Transcription elongation factor SPT5 (SUPT5H), Gallus gallus

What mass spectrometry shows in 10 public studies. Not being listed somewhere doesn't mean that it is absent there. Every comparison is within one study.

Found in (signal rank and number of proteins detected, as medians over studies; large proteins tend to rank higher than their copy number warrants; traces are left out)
bursa of Fabricius (Gallus gallus with Reticuloendotheliosis virus) [#470 of 5600 (1 study)]
DT40 cells [#940 of 5100 (2 studies, 660 to 1200)]
midbrain [#1100 of 5800 (1 study)]
embryonic fibroblasts [#1500 of 2300 (1 study)]
brain [#2600 of 6300 (1 study)]
liver [#2900 of 5300 (1 study)]

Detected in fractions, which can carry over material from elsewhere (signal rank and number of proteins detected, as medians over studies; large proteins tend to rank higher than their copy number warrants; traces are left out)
cultured cells, chromosome scaffold [#54 of 300 (1 study)]
DT40 cells, chromatin [#380 of 4200 (1 study)]

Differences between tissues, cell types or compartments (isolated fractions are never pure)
migrasomes (collagen) vs cell body, in Gallus gallus embryo cells: 1.6× lower (n=3)
migrasomes (trypsin) vs cell body, in Gallus gallus embryo cells: 1.6× lower (n=2)

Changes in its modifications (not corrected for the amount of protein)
T1026 phosphorylation (Q5ZI08): 4 h incubation at 37.8 °C vs diapause, in chicken embryos (blastoderm): 3× higher (n=3)